Polar metabolites in blood plasma of 3-month-old male C57BL/6NCrl mice (targeted negative-mode LC-MS/MS)

Young adult male C57BL/6NCrl mice fed standard chow were bled by cardiac puncture, and metabolites were extracted from EDTA plasma with methanol. A predefined library of small polar molecules was measured by targeted triple-quadrupole LC-MS/MS in negative ion mode. These samples are part of a survey of metabolism in many organs of male and female mice across the lifespan.

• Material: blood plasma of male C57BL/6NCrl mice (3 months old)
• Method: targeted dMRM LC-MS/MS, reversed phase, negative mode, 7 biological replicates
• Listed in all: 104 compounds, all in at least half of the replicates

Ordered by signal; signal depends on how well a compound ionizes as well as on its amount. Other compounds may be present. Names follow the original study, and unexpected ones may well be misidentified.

• myo-Inositol
• Malic acid
• Citric acid or Isocitric acid
• Taurine
• 2-Oxoglutaric acid
• Uric acid
• 3-Hydroxybutyric acid
• Phenylalanine
• Aconitic acid
• Tryptophan
• Lactic acid
• Glutamic acid
• Glycerol 3-phosphate
• Succinic acid
• Galactonic acid or Gluconic acid
• 2-Hydroxyglutaric acid or Citramalic acid
• Sorbose or Mannose
• Tyrosine
• Salicylic acid
• Glutathione disulfide
• Pyruvic acid
• Methionine
• Pantothenic acid
• Aspartic acid
• dGMP or AMP
• Glutamine
• Taurocholic acid
• Malonic acid
• Phenylpyruvic acid
• N-Acetylglutamic acid
• Homocitric acid
• Threonine
• Citrulline
• Uridine
• N-Acetylaspartic acid
• Allantoin
• 2-Phosphoglyceric acid
• Xylose or Arabinose
• 2-Aminoadipic acid
• Dihydroxyacetone phosphate
• Glyceric acid
• Creatine
• 4-Hydroxyphenylpyruvic acid
• Serine
• Phosphoenolpyruvic acid
• dGTP or ATP
• Uracil
• UDP-galactose or UDP-glucose
• Kynurenine
• Orotic acid
• cAMP
• Cystine
• 2-Oxovaleric acid
• Maleic acid
• N-Acetylaspartylglutamic acid
• UMP
• Deoxyuridine
• Xanthosine
• Phosphoethanolamine
• Carbamoylaspartic acid
• 4-Pyridoxic acid
• Asparagine
• Deoxycytidine
• Pyridoxal
• Leucine or Isoleucine
• 4-Hydroxybenzoic acid
• 2,3-Dihydroxybenzoic acid
• Sedoheptulose 7-phosphate
• Carnitine
• Maltose or Melibiose or Cellobiose
• 5'-Methylthioadenosine
• 2-Deoxyribose
• Arginine
• Riboflavin
• IMP
• 2,3-Dihydroxyisovaleric acid
• UDP-N-acetylglucosamine
• Salicyluric acid
• Indoleacetic acid
• CMP
• Histidine
• dGDP or ADP
• trans-4-Hydroxyproline
• Quinolinic acid
• N-Acetylneuraminic acid
• dTDP
• Glutathione
• Proline
• ITP
• Acetoacetic acid
• Argininosuccinic acid
• UTP
• Methylglutaric acid or 2,2-Dimethylsuccinic acid or Adipic acid
• Thiamine
• Dihydroorotic acid
• Xanthine
• Thymine
• S-Adenosylhomocysteine
• cGMP
• FAD
• IDP
• NAD+
• Hypoxanthine [found in 6 of 7]
• GTP

Because ionization efficiency differs widely between compounds, intensity ranks should not be read as concentrations. Dietary plant compounds such as salicylic acid appear at low levels, in keeping with a chow diet.